Title: Cricetulus griseus Replication factor C subunit 3 (I79_020413) [G3I9Z9]

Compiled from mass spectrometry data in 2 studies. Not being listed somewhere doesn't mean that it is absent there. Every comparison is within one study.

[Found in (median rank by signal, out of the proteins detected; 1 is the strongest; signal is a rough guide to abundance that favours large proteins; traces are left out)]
  CHO-K1 cells | #2100 of 5000 (2 studies, 1900 to 2200)
  CHO-K1GS cells | #3000 of 4700 (1 study)

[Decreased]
  stationary phase (168 h) vs exponential growth phase (96 h), in non-antibody-producing CHO-K1GS cells grown in shake-flask culture: 1.7x (n=4)